Title: uidR HTH-type transcriptional regulator UidR in Escherichia coli

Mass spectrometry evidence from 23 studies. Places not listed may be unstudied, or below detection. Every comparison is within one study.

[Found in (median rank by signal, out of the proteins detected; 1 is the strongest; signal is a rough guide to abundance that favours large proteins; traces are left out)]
- cultured cells; #1200 of 2300 (16 studies, middle half 1200 to 1500)
- cultured cells (Escherichia coli with Escherichia virus T7); #1600 of 2700 (1 study)
- biofilm; #1600 of 2400 (1 study)

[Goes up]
- periplasmic hGH production (OmpA signal peptide) vs empty vector [Escherichia coli W3110 Δrha cells carrying a rhamnose-inducible expression vector, grown in LB]: 2× (n=3)
- 90 min outgrowth vs stationary phase (0 min) [Escherichia coli K-12 cells growing in LB]: quantified only in 90 min (n=2)

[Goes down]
- editing-deficient IleRS vs wild-type IleRS, both with clpB deletion and valine added [Escherichia coli K-12 cells]: quantified only in wt Val (n=4)
- editing-deficient IleRS vs wild-type IleRS, both with clpB deletion and norvaline added [Escherichia coli K-12 cells]: 2.1× (n=4)
- valine added vs no addition, editing-deficient IleRS with clpB deletion [Escherichia coli K-12 cells]: quantified only in ed dclpB blank (n=4)
- norvaline added vs no addition, editing-deficient IleRS with clpB deletion [Escherichia coli K-12 cells]: 2× (n=4); this study has 2 more such comparisons
- nitroxoline-resistant mutant M7 vs wild type [Escherichia coli ATCC 25922 grown to early stationary phase in Mueller-Hinton broth]: 1.8× (n=4)
- 5x rnpA49 amplification vs rnpA49 parent, both at 30 C [Escherichia coli K-12 MG1655 cultures]: 1.5× (n=2)

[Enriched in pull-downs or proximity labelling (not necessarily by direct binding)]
- PL5 probe enrichment vs DMSO [probe-labelled proteins enriched from live Escherichia coli K12 ΔpdxJ cells]: quantified only in PL5 (n=3)
- PL6 probe enrichment vs DMSO [probe-labelled proteins enriched from live Escherichia coli K12 ΔpdxJ cells]: quantified only in PL6 (n=3)
- DXPS-ABP 1 adduct pull-down vs biotin control [pull-downs from Escherichia coli MG1655 lysate with immobilized DXPS-ABP 1 adducts]: 2.3× (n=3, technical repeats)